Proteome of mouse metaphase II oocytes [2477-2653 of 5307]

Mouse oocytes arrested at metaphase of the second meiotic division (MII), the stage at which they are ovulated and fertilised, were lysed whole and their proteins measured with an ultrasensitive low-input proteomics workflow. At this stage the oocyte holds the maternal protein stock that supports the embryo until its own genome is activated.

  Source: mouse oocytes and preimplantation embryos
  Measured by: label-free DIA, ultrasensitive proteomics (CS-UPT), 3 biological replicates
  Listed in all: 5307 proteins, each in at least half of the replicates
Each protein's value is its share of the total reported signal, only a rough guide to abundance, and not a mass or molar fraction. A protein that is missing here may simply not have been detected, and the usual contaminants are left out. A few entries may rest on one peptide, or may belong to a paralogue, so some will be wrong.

{"gene": "Ehd2", "protein_id": "Q8BH64", "protein": "EH domain-containing protein 2", "abundance (ppm)": 45}
{"gene": "Tcl1b3", "protein_id": "P56842", "protein": "Protein TCL1B3", "abundance (ppm)": 45}
{"gene": "Snx27", "protein_id": "Q3UHD6", "protein": "Sorting nexin-27", "abundance (ppm)": 45}
{"gene": "Set", "protein_id": "Q9EQU5", "protein": "Protein SET", "abundance (ppm)": 45}
{"gene": "Supt5h", "protein_id": "O55201", "protein": "Transcription elongation factor SPT5", "abundance (ppm)": 45}
{"gene": "Ptpn1", "protein_id": "P35821", "protein": "Tyrosine-protein phosphatase non-receptor type 1", "abundance (ppm)": 45}
{"gene": "Phactr4", "protein_id": "Q501J7", "protein": "Phosphatase and actin regulator 4", "abundance (ppm)": 45}
{"gene": "Katna1", "protein_id": "Q9WV86", "protein": "Katanin p60 ATPase-containing subunit A1", "abundance (ppm)": 45}
{"gene": "Fnbp4", "protein_id": "Q6ZQ03", "protein": "Formin-binding protein 4", "abundance (ppm)": 45}
{"gene": "Mink1", "protein_id": "Q9JM52", "protein": "Misshapen-like kinase 1", "abundance (ppm)": 45}
{"gene": "Fdx2", "protein_id": "Q9CPW2", "protein": "Ferredoxin-2, mitochondrial", "abundance (ppm)": 45}
{"gene": "Ndufb5", "protein_id": "Q9CQH3", "protein": "NADH dehydrogenase [ubiquinone] 1 beta subcomplex subunit 5, mitochondrial", "abundance (ppm)": 45}
{"gene": "Bet1", "protein_id": "O35623", "protein": "BET1 homolog", "abundance (ppm)": 45}
{"gene": "Pfkp", "protein_id": "Q9WUA3", "protein": "ATP-dependent 6-phosphofructokinase, platelet type", "abundance (ppm)": 45}
{"gene": "Dera", "protein_id": "Q91YP3", "protein": "Deoxyribose-phosphate aldolase", "abundance (ppm)": 45}
{"gene": "Clpx", "protein_id": "Q9JHS4", "protein": "ATP-dependent clpX-like chaperone, mitochondrial", "abundance (ppm)": 45}
{"gene": "Stx16", "protein_id": "Q8BVI5", "protein": "Syntaxin-16", "abundance (ppm)": 45}
{"gene": "Oxr1", "protein_id": "Q4KMM3", "protein": "Oxidation resistance protein 1", "abundance (ppm)": 45}
{"gene": "Las1l", "protein_id": "A2BE28", "protein": "Ribosomal biogenesis protein LAS1L", "abundance (ppm)": 45}
{"gene": "Mcat", "protein_id": "Q8R3F5", "protein": "Malonyl-CoA-acyl carrier protein transacylase, mitochondrial", "abundance (ppm)": 45}
{"gene": "Espl1", "protein_id": "P60330", "protein": "Separin", "abundance (ppm)": 45}
{"gene": "Ythdf2", "protein_id": "Q91YT7", "protein": "YTH domain-containing family protein 2", "abundance (ppm)": 45}
{"gene": "Lzic", "protein_id": "Q8K3C3", "protein": "Protein LZIC", "abundance (ppm)": 45}
{"gene": "Elavl2", "protein_id": "Q60899", "protein": "ELAV-like protein 2", "abundance (ppm)": 45}
{"gene": "Get4", "protein_id": "Q9D1H7", "protein": "Golgi to ER traffic protein 4 homolog", "abundance (ppm)": 45}
{"gene": "Tmem120a", "protein_id": "Q8C1E7", "protein": "Transmembrane protein 120A", "abundance (ppm)": 45}
{"gene": "Fth1", "protein_id": "P09528", "protein": "Ferritin heavy chain", "abundance (ppm)": 44}
{"gene": "Msh4", "protein_id": "Q99MT2", "protein": "MutS protein homolog 4", "abundance (ppm)": 44}
{"gene": "Siah1b", "protein_id": "Q06985", "protein": "E3 ubiquitin-protein ligase SIAH1B", "abundance (ppm)": 44}
{"gene": "Bst2", "protein_id": "Q8R2Q8", "protein": "Bone marrow stromal antigen 2", "abundance (ppm)": 44}
{"gene": "Cfap97", "protein_id": "Q6ZPR1", "protein": "Cilia- and flagella-associated protein 97", "abundance (ppm)": 44}
{"gene": "Golt1b", "protein_id": "Q9CR60", "protein": "Vesicle transport protein GOT1B", "abundance (ppm)": 44}
{"gene": "Matr3", "protein_id": "Q8K310", "protein": "Matrin-3", "abundance (ppm)": 44}
{"gene": "Odr4", "protein_id": "Q4PJX1", "protein": "Protein odr-4 homolog", "abundance (ppm)": 44}
{"gene": "Hadh", "protein_id": "Q61425", "protein": "Hydroxyacyl-coenzyme A dehydrogenase, mitochondrial", "abundance (ppm)": 44}
{"gene": "Tjp1", "protein_id": "P39447", "protein": "Tight junction protein 1", "abundance (ppm)": 44}
{"gene": "Alg8", "protein_id": "Q6P8H8", "protein": "Dolichyl pyrophosphate Glc1Man9GlcNAc2 alpha-1,3-glucosyltransferase", "abundance (ppm)": 44}
{"gene": "Magt1", "protein_id": "Q9CQY5", "protein": "Dolichyl-diphosphooligosaccharide--protein glycosyltransferase subunit MAGT1", "abundance (ppm)": 44}
{"gene": "Arf6", "protein_id": "P62331", "protein": "ADP-ribosylation factor 6", "abundance (ppm)": 44}
{"gene": "Slc15a4", "protein_id": "Q91W98", "protein": "Solute carrier family 15 member 4", "abundance (ppm)": 44}
{"gene": "Pcyt1b", "protein_id": "Q811Q9", "protein": "Choline-phosphate cytidylyltransferase B", "abundance (ppm)": 44}
{"gene": "Carnmt1", "protein_id": "Q80UY1", "protein": "Carnosine N-methyltransferase", "abundance (ppm)": 44}
{"gene": "Pan3", "protein_id": "Q640Q5", "protein": "PAN2-PAN3 deadenylation complex subunit Pan3", "abundance (ppm)": 44}
{"gene": "Exosc4", "protein_id": "Q921I9", "protein": "Exosome complex component RRP41", "abundance (ppm)": 44}
{"gene": "Faf2", "protein_id": "Q3TDN2", "protein": "FAS-associated factor 2", "abundance (ppm)": 44}
{"gene": "Znf638", "protein_id": "Q61464", "protein": "Zinc finger protein 638", "abundance (ppm)": 44}
{"gene": "Asph", "protein_id": "Q8BSY0", "protein": "Aspartyl/asparaginyl beta-hydroxylase", "abundance (ppm)": 44}
{"gene": "Ranbp3", "protein_id": "Q9CT10", "protein": "Ran-binding protein 3", "abundance (ppm)": 44}
{"gene": "Mgp", "protein_id": "P19788", "protein": "Matrix Gla protein", "abundance (ppm)": 44}
{"gene": "Myrip", "protein_id": "Q8K3I4", "protein": "Rab effector MyRIP", "abundance (ppm)": 44}
{"gene": "Sirt2", "protein_id": "Q8VDQ8", "protein": "NAD-dependent protein deacetylase sirtuin-2", "abundance (ppm)": 44}
{"gene": "Tiam1", "protein_id": "Q60610", "protein": "Rho guanine nucleotide exchange factor TIAM1", "abundance (ppm)": 44}
{"gene": "Dctn4", "protein_id": "Q8CBY8", "protein": "Dynactin subunit 4", "abundance (ppm)": 44}
{"gene": "Rfk", "protein_id": "Q8CFV9", "protein": "Riboflavin kinase", "abundance (ppm)": 44}
{"gene": "Dipk1a", "protein_id": "Q9D6I7", "protein": "Divergent protein kinase domain 1A", "abundance (ppm)": 44}
{"gene": "Cpsf2", "protein_id": "O35218", "protein": "Cleavage and polyadenylation specificity factor subunit 2", "abundance (ppm)": 44}
{"gene": "Sap30bp", "protein_id": "Q02614", "protein": "SAP30-binding protein", "abundance (ppm)": 44}
{"gene": "Cpox", "protein_id": "P36552", "protein": "Oxygen-dependent coproporphyrinogen-III oxidase, mitochondrial", "abundance (ppm)": 44}
{"gene": "Rfc2", "protein_id": "Q9WUK4", "protein": "Replication factor C subunit 2", "abundance (ppm)": 44}
{"gene": "Ampd3", "protein_id": "O08739", "protein": "AMP deaminase 3", "abundance (ppm)": 44}
{"gene": "Aldh1l1", "protein_id": "Q8R0Y6", "protein": "Cytosolic 10-formyltetrahydrofolate dehydrogenase", "abundance (ppm)": 44}
{"gene": "Raly", "protein_id": "Q64012", "protein": "RNA-binding protein Raly", "abundance (ppm)": 44}
{"gene": "Cog6", "protein_id": "Q8R3I3", "protein": "Conserved oligomeric Golgi complex subunit 6", "abundance (ppm)": 43}
{"gene": "Pcyt1a", "protein_id": "P49586", "protein": "Choline-phosphate cytidylyltransferase A", "abundance (ppm)": 43}
{"gene": "Ckm", "protein_id": "P07310", "protein": "Creatine kinase M-type", "abundance (ppm)": 43}
{"gene": "Gnai2", "protein_id": "P08752", "protein": "Guanine nucleotide-binding protein G(i) subunit alpha-2", "abundance (ppm)": 43}
{"gene": "Nxn", "protein_id": "P97346", "protein": "Nucleoredoxin", "abundance (ppm)": 43}
{"gene": "Epb41l3", "protein_id": "Q9WV92", "protein": "Band 4.1-like protein 3", "abundance (ppm)": 43}
{"gene": "Fastkd5", "protein_id": "Q7TMV3", "protein": "FAST kinase domain-containing protein 5, mitochondrial", "abundance (ppm)": 43}
{"gene": "Mcm3ap", "protein_id": "Q9WUU9", "protein": "Germinal-center associated nuclear protein", "abundance (ppm)": 43}
{"gene": "Gapvd1", "protein_id": "Q6PAR5", "protein": "GTPase-activating protein and VPS9 domain-containing protein 1", "abundance (ppm)": 43}
{"gene": "Mfsd1", "protein_id": "Q9DC37", "protein": "Lysosomal dipeptide transporter MFSD1", "abundance (ppm)": 43}
{"gene": "Slc6a9", "protein_id": "P28571", "protein": "Sodium- and chloride-dependent glycine transporter 1", "abundance (ppm)": 43}
{"gene": "Arfgap3", "protein_id": "Q9D8S3", "protein": "ADP-ribosylation factor GTPase-activating protein 3", "abundance (ppm)": 43}
{"gene": "Ipcef1", "protein_id": "Q5DU31", "protein": "Interactor protein for cytohesin exchange factors 1", "abundance (ppm)": 43}
{"gene": "Ergic2", "protein_id": "Q9CR89", "protein": "Endoplasmic reticulum-Golgi intermediate compartment protein 2", "abundance (ppm)": 43}
{"gene": "Htatsf1", "protein_id": "Q8BGC0", "protein": "17S U2 SnRNP complex component HTATSF1", "abundance (ppm)": 43}
{"gene": "Lamtor2", "protein_id": "Q9JHS3", "protein": "Ragulator complex protein LAMTOR2", "abundance (ppm)": 43}
{"gene": "Aldh1b1", "protein_id": "Q9CZS1", "protein": "Aldehyde dehydrogenase X, mitochondrial", "abundance (ppm)": 43}
{"gene": "Haus5", "protein_id": "Q9D786", "protein": "HAUS augmin-like complex subunit 5", "abundance (ppm)": 43}
{"gene": "Ppie", "protein_id": "Q9QZH3", "protein": "Peptidyl-prolyl cis-trans isomerase E", "abundance (ppm)": 43}
{"gene": "Hps6", "protein_id": "Q8BLY7", "protein": "BLOC-2 complex member HPS6", "abundance (ppm)": 43}
{"gene": "Cryz", "protein_id": "P47199", "protein": "Quinone oxidoreductase", "abundance (ppm)": 43}
{"gene": "Mkrn2", "protein_id": "Q9ERV1", "protein": "E3 ubiquitin-protein ligase makorin-2", "abundance (ppm)": 43}
{"gene": "Hdgfl2", "protein_id": "Q3UMU9", "protein": "Hepatoma-derived growth factor-related protein 2", "abundance (ppm)": 43}
{"gene": "Lsm8", "protein_id": "Q6ZWM4", "protein": "U6 snRNA-associated Sm-like protein LSm8", "abundance (ppm)": 43}
{"gene": "Tiprl", "protein_id": "Q8BH58", "protein": "TIP41-like protein", "abundance (ppm)": 43}
{"gene": "Diablo", "protein_id": "Q9JIQ3", "protein": "Diablo IAP-binding mitochondrial protein", "abundance (ppm)": 43}
{"gene": "Rbmx", "protein_id": "Q9WV02", "protein": "RNA-binding motif protein, X chromosome", "abundance (ppm)": 43}
{"gene": "Cyrib", "protein_id": "Q921M7", "protein": "CYFIP-related Rac1 interactor B", "abundance (ppm)": 43}
{"gene": "Abcb9", "protein_id": "Q9JJ59", "protein": "ABC-type oligopeptide transporter ABCB9", "abundance (ppm)": 43}
{"gene": "Iscu", "protein_id": "Q9D7P6", "protein": "Iron-sulfur cluster assembly enzyme ISCU", "abundance (ppm)": 43}
{"gene": "Phf1", "protein_id": "Q9Z1B8", "protein": "PHD finger protein 1", "abundance (ppm)": 43}
{"gene": "Ahcyl1", "protein_id": "Q80SW1", "protein": "S-adenosylhomocysteine hydrolase-like protein 1", "abundance (ppm)": 43}
{"gene": "Appl1", "protein_id": "Q8K3H0", "protein": "DCC-interacting protein 13-alpha", "abundance (ppm)": 43}
{"gene": "Xrcc1", "protein_id": "Q60596", "protein": "DNA repair protein XRCC1", "abundance (ppm)": 43}
{"gene": "Metap1d", "protein_id": "Q9CPW9", "protein": "Methionine aminopeptidase 1D, mitochondrial", "abundance (ppm)": 43}
{"gene": "Coq6", "protein_id": "Q8R1S0", "protein": "Ubiquinone biosynthesis monooxygenase COQ6, mitochondrial", "abundance (ppm)": 43}
{"gene": "Trip4", "protein_id": "Q9QXN3", "protein": "Activating signal cointegrator 1", "abundance (ppm)": 43}
{"gene": "Gar1", "protein_id": "Q9CY66", "protein": "H/ACA ribonucleoprotein complex subunit 1", "abundance (ppm)": 43}
{"gene": "Atg9a", "protein_id": "Q68FE2", "protein": "Autophagy-related protein 9A", "abundance (ppm)": 43}
{"gene": "Rabgap1", "protein_id": "A2AWA9", "protein": "Rab GTPase-activating protein 1", "abundance (ppm)": 43}
{"gene": "Ppp4r2", "protein_id": "Q0VGB7", "protein": "Serine/threonine-protein phosphatase 4 regulatory subunit 2", "abundance (ppm)": 42}
{"gene": "Erg28", "protein_id": "Q9ERY9", "protein": "Ergosterol biosynthetic protein 28 homolog", "abundance (ppm)": 42}
{"gene": "B3glct", "protein_id": "Q8BHT6", "protein": "Beta-1,3-glucosyltransferase", "abundance (ppm)": 42}
{"gene": "Stk38", "protein_id": "Q91VJ4", "protein": "Serine/threonine-protein kinase 38", "abundance (ppm)": 42}
{"gene": "Acadvl", "protein_id": "P50544", "protein": "Very long-chain specific acyl-CoA dehydrogenase, mitochondrial", "abundance (ppm)": 42}
{"gene": "Gpc4", "protein_id": "P51655", "protein": "Glypican-4", "abundance (ppm)": 42}
{"gene": "Psmb7", "protein_id": "P70195", "protein": "Proteasome subunit beta type-7", "abundance (ppm)": 42}
{"gene": "Prrc2b", "protein_id": "Q7TPM1", "protein": "Protein PRRC2B", "abundance (ppm)": 42}
{"gene": "Carm1", "protein_id": "Q9WVG6", "protein": "Histone-arginine methyltransferase CARM1", "abundance (ppm)": 42}
{"gene": "Vipas39", "protein_id": "Q8BGQ1", "protein": "Spermatogenesis-defective protein 39 homolog", "abundance (ppm)": 42}
{"gene": "Bcap29", "protein_id": "Q61334", "protein": "B-cell receptor-associated protein 29", "abundance (ppm)": 42}
{"gene": "Dda1", "protein_id": "Q9D9Z5", "protein": "DET1- and DDB1-associated protein 1", "abundance (ppm)": 42}
{"gene": "Rbm8a", "protein_id": "Q9CWZ3", "protein": "RNA-binding protein 8A", "abundance (ppm)": 42}
{"gene": "Tcerg1", "protein_id": "Q8CGF7", "protein": "Transcription elongation regulator 1", "abundance (ppm)": 42}
{"gene": "Dhx30", "protein_id": "Q99PU8", "protein": "ATP-dependent RNA helicase DHX30", "abundance (ppm)": 42}
{"gene": "Parp1", "protein_id": "P11103", "protein": "Poly [ADP-ribose] polymerase 1", "abundance (ppm)": 42}
{"gene": "Ogfod3", "protein_id": "Q9D136", "protein": "2-oxoglutarate and iron-dependent oxygenase domain-containing protein 3", "abundance (ppm)": 42}
{"gene": "Tcf20", "protein_id": "Q9EPQ8", "protein": "Transcription factor 20", "abundance (ppm)": 42}
{"gene": "Tmed5", "protein_id": "Q9CXE7", "protein": "Transmembrane emp24 domain-containing protein 5", "abundance (ppm)": 42}
{"gene": "Med17", "protein_id": "Q8VCD5", "protein": "Mediator of RNA polymerase II transcription subunit 17", "abundance (ppm)": 42}
{"gene": "Mtatp8", "protein_id": "P03930", "protein": "ATP synthase F(0) complex subunit 8", "abundance (ppm)": 42}
{"gene": "Abhd11", "protein_id": "Q8K4F5", "protein": "sn-1-specific diacylglycerol lipase ABHD11", "abundance (ppm)": 42}
{"gene": "Ndufb2", "protein_id": "Q9CPU2", "protein": "NADH dehydrogenase [ubiquinone] 1 beta subcomplex subunit 2, mitochondrial", "abundance (ppm)": 42}
{"gene": "Triqk", "protein_id": "B2B9E1", "protein": "Triple QxxK/R motif-containing protein", "abundance (ppm)": 42}
{"gene": "Coa3", "protein_id": "Q9D2R6", "protein": "Cytochrome c oxidase assembly factor 3 homolog, mitochondrial", "abundance (ppm)": 42}
{"gene": "Brap", "protein_id": "Q99MP8", "protein": "BRCA1-associated protein", "abundance (ppm)": 42}
{"gene": "Wfs1", "protein_id": "P56695", "protein": "Wolframin", "abundance (ppm)": 42}
{"gene": "Hsd17b7", "protein_id": "O88736", "protein": "3-keto-steroid reductase/17-beta-hydroxysteroid dehydrogenase 7", "abundance (ppm)": 42}
{"gene": "Uros", "protein_id": "P51163", "protein": "Uroporphyrinogen-III synthase", "abundance (ppm)": 42}
{"gene": "Aplf", "protein_id": "Q9D842", "protein": "Aprataxin and PNK-like factor", "abundance (ppm)": 42}
{"gene": "Alg13", "protein_id": "Q9D8C3", "protein": "UDP-N-acetylglucosamine transferase subunit ALG13", "abundance (ppm)": 42}
{"gene": "Tdp2", "protein_id": "Q9JJX7", "protein": "Tyrosyl-DNA phosphodiesterase 2", "abundance (ppm)": 42}
{"gene": "Bcl2l1", "protein_id": "Q64373", "protein": "Bcl-2-like protein 1", "abundance (ppm)": 42}
{"gene": "Snap29", "protein_id": "Q9ERB0", "protein": "Synaptosomal-associated protein 29", "abundance (ppm)": 41}
{"gene": "Lamtor3", "protein_id": "O88653", "protein": "Ragulator complex protein LAMTOR3", "abundance (ppm)": 41}
{"gene": "Mpdz", "protein_id": "Q8VBX6", "protein": "Multiple PDZ domain protein", "abundance (ppm)": 41}
{"gene": "Gch1", "protein_id": "Q05915", "protein": "GTP cyclohydrolase 1", "abundance (ppm)": 41}
{"gene": "Abcc1", "protein_id": "O35379", "protein": "Multidrug resistance-associated protein 1", "abundance (ppm)": 41}
{"gene": "Uap1l1", "protein_id": "Q3TW96", "protein": "UDP-N-acetylhexosamine pyrophosphorylase-like protein 1", "abundance (ppm)": 41}
{"gene": "Wars2", "protein_id": "Q9CYK1", "protein": "Tryptophan--tRNA ligase, mitochondrial", "abundance (ppm)": 41}
{"gene": "Acadl", "protein_id": "P51174", "protein": "Long-chain specific acyl-CoA dehydrogenase, mitochondrial", "abundance (ppm)": 41}
{"gene": "Timm17a", "protein_id": "Q9Z0V8", "protein": "Mitochondrial import inner membrane translocase subunit Tim17-A", "abundance (ppm)": 41}
{"gene": "Prkar1a", "protein_id": "Q9DBC7", "protein": "cAMP-dependent protein kinase type I-alpha regulatory subunit", "abundance (ppm)": 41}
{"gene": "Snrpb2", "protein_id": "Q9CQI7", "protein": "U2 small nuclear ribonucleoprotein B''", "abundance (ppm)": 41}
{"gene": "Ddrgk1", "protein_id": "Q80WW9", "protein": "DDRGK domain-containing protein 1", "abundance (ppm)": 41}
{"gene": "Atp6v0a2", "protein_id": "P15920", "protein": "V-type proton ATPase 116 kDa subunit a 2", "abundance (ppm)": 41}
{"gene": "Faim", "protein_id": "Q9WUD8", "protein": "Fas apoptotic inhibitory molecule 1", "abundance (ppm)": 41}
{"gene": "Helz", "protein_id": "Q6DFV5", "protein": "Probable helicase with zinc finger domain", "abundance (ppm)": 41}
{"gene": "Zswim3", "protein_id": "Q8CFL8", "protein": "Zinc finger SWIM domain-containing protein 3", "abundance (ppm)": 41}
{"gene": "Spc25", "protein_id": "Q3UA16", "protein": "Kinetochore protein Spc25", "abundance (ppm)": 41}
{"gene": "Lzts1", "protein_id": "P60853", "protein": "Leucine zipper putative tumor suppressor 1", "abundance (ppm)": 41}
{"gene": "Celf2", "protein_id": "Q9Z0H4", "protein": "CUGBP Elav-like family member 2", "abundance (ppm)": 41}
{"gene": "Slc39a10", "protein_id": "Q6P5F6", "protein": "Zinc transporter ZIP10", "abundance (ppm)": 41}
{"gene": "Fibp", "protein_id": "Q9JI19", "protein": "Acidic fibroblast growth factor intracellular-binding protein", "abundance (ppm)": 41}
{"gene": "Rbm27", "protein_id": "Q5SFM8", "protein": "RNA-binding protein 27", "abundance (ppm)": 41}
{"gene": "Rtn3", "protein_id": "Q9ES97", "protein": "Reticulon-3", "abundance (ppm)": 41}
{"gene": "Paat", "protein_id": "Q9D2Q3", "protein": "ATPase PAAT", "abundance (ppm)": 41}
{"gene": "Cbr3", "protein_id": "Q8K354", "protein": "Carbonyl reductase [NADPH] 3", "abundance (ppm)": 41}
{"gene": "Myo5a", "protein_id": "Q99104", "protein": "Unconventional myosin-Va", "abundance (ppm)": 41}
{"gene": "Ndufb9", "protein_id": "Q9CQJ8", "protein": "NADH dehydrogenase [ubiquinone] 1 beta subcomplex subunit 9", "abundance (ppm)": 41}
{"gene": "Tprg1l", "protein_id": "Q9DBS2", "protein": "Tumor protein p63-regulated gene 1-like protein", "abundance (ppm)": 41}
{"gene": "Capns1", "protein_id": "O88456", "protein": "Calpain small subunit 1", "abundance (ppm)": 41}
{"gene": "Ldhd", "protein_id": "Q7TNG8", "protein": "Probable D-lactate dehydrogenase, mitochondrial", "abundance (ppm)": 41}
{"gene": "Dcaf1", "protein_id": "Q80TR8", "protein": "DDB1- and CUL4-associated factor 1", "abundance (ppm)": 41}
{"gene": "Olah", "protein_id": "Q8R197", "protein": "S-acyl fatty acid synthase thioesterase, medium chain", "abundance (ppm)": 41}
{"gene": "Cdc73", "protein_id": "Q8JZM7", "protein": "Parafibromin", "abundance (ppm)": 41}
{"gene": "Tmed4", "protein_id": "Q8R1V4", "protein": "Transmembrane emp24 domain-containing protein 4", "abundance (ppm)": 41}
{"gene": "Tbc1d14", "protein_id": "Q8CGA2", "protein": "TBC1 domain family member 14", "abundance (ppm)": 41}
{"gene": "Ttc27", "protein_id": "Q8CD92", "protein": "Tetratricopeptide repeat protein 27", "abundance (ppm)": 41}
{"gene": "Ubash3b", "protein_id": "Q8BGG7", "protein": "Ubiquitin-associated and SH3 domain-containing protein B", "abundance (ppm)": 41}
{"gene": "Slk", "protein_id": "O54988", "protein": "STE20-like serine/threonine-protein kinase", "abundance (ppm)": 41}
{"gene": "Txndc2", "protein_id": "Q6P902", "protein": "Thioredoxin domain-containing protein 2", "abundance (ppm)": 41}
{"gene": "Ahctf1", "protein_id": "Q8CJF7", "protein": "Protein ELYS", "abundance (ppm)": 41}
{"gene": "Abcf2", "protein_id": "Q99LE6", "protein": "ATP-binding cassette sub-family F member 2", "abundance (ppm)": 41}
{"gene": "Rassf5", "protein_id": "Q5EBH1", "protein": "Ras association domain-containing protein 5", "abundance (ppm)": 41}